GNA1 (Glucosamine 6-phosphate N-acetyltransferase), Arabidopsis thaliana

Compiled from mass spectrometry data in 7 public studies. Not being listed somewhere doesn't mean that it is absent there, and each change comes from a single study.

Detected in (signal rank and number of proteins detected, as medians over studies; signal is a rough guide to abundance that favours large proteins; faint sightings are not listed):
- root; rank 2500 of 4800 (1 study)
- seedling; rank 2700 of 5500 (2 studies, 2600 to 2900)
- shoot; rank 2500 of 3700 (1 study)
- cell suspension culture; rank 3200 of 4800 (1 study)
- seed; rank 5200 of 7800 (1 study)

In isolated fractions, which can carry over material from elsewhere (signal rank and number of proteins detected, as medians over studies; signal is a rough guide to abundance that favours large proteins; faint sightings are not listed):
- cell suspension culture, soluble fraction; rank 1300 of 6000 (1 study)

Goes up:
- Arabidopsis thaliana Col-0 plants | nitrogen starvation vs control with nitrogen | 2x (n=4)
- Arabidopsis thaliana plants | carbon starvation vs control with carbon, in atg5 knockout | 1.6x (n=4)
- Arabidopsis thaliana plants | nitrogen starvation vs control with nitrogen, in atg5 knockout | 2.4x (n=4)
- Arabidopsis thaliana plants | carbon starvation vs control with carbon, in atg7 knockout | 1.5x (n=4); this study has 2 more such comparisons